Title: Lep (Leptin) in Mus musculus

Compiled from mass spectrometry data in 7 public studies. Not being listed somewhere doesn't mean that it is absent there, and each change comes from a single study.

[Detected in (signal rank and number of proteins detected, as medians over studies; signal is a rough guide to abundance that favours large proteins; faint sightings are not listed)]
* epididymal white adipose tissue — #1900 of 5500 (2 studies, 1300 to 2400)
* gonadal white adipocytes — #3000 of 7600 (1 study)
* CLU177 cells — #2600 of 4100 (1 study)
* visceral adipose tissue — #5300 of 8700 (1 study)
* subcutaneous adipose tissue — #5400 of 8700 (1 study)

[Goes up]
* obese vs lean mice, ultracentrifugation-isolated AdEVs, in adipocyte-derived extracellular vesicles from epididymal white adipose tissue of male C57BL/6J mice, isolated by ultracentrifugation: 6.7× (n=4)
* high-fat diet vs control diet, in subcutaneous white adipose tissue of adult male C57BL/6 mice: 4.1× (n=6)
* high-fat diet in low responders vs control diet, in subcutaneous white adipose tissue of adult male C57BL/6 mice: 3.9× (n=5)

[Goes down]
* medium from Atg7 knockout adipocytes vs medium from wild type adipocytes, both on high-fat diet, in medium conditioned for 24 h by gonadal white adipose tissue adipocytes from high-fat-diet-fed mice: 3.9× (n=4)